N-Methyl-GABA

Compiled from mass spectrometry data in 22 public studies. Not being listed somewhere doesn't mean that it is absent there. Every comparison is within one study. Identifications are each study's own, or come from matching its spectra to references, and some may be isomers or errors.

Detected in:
cecal contents (Mus musculus): 3 studies
skeletal muscle (Bos taurus): 2 studies
feces (Homo sapiens): 2 studies
urine (Homo sapiens): 2 studies
colon contents (Mus musculus): 2 studies
right ventricle (Rattus norvegicus): 2 studies
edible part (Capsicum annuum): 1 study
edible part (Glycine max): 1 study
cecal contents (Mus musculus with Clostridioides difficile): 1 study
feces (Mus musculus): 1 study
blood plasma (Mus musculus): 1 study
cecum (Mus musculus): 1 study
blood serum (Mus musculus): 1 study
cultured kidney cells (Mus musculus): 1 study
colon mucosa (Mus musculus): 1 study
stomach contents (Mus musculus): 1 study
proximal small intestine contents (Mus musculus): 1 study
mid small intestine contents (Mus musculus): 1 study
distal small intestine contents (Mus musculus): 1 study
gastrocnemius muscle (Mus musculus): 1 study
hippocampus (Rattus norvegicus): 1 study
blood plasma (Rattus norvegicus): 1 study
edible part (Solanum tuberosum): 1 study
feces (microbial community with Homo sapiens): 1 study

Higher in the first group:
db/db diabetic vs db/m control, both at night (ZT17), in EDTA blood plasma of 10-month-old male db/db mice vs EDTA blood plasma of 10-month-old male db/m mice: 1.9× (n=3)
SC144 vs vehicle, both in monocrotaline rats, in right ventricular free wall of adult male rats: 2.4× (n=10)
4-day vegetarian diet vs habitual omnivorous diet, in urine of healthy omnivorous adult women: 1.7× (n=35)

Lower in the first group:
30 h after C. difficile challenge vs before challenge, in cecal content of cefoperazone-treated adult C57BL/6 mice: 3× (n=7)
amoxicillin vs vehicle, in luminal contents of the cecum of C57BL/6 mice: 2× (n=6)
amoxicillin vs vehicle, in luminal contents of the colon of C57BL/6 mice: 2× (n=5)
KPC tumor-bearing vs saline control, young mice, in gastrocnemius muscle of young (8-week-old) male mice: 1.6× (n=5)
monocrotaline with vehicle vs control, in right ventricular free wall of adult male rats: 3.5× (n=10)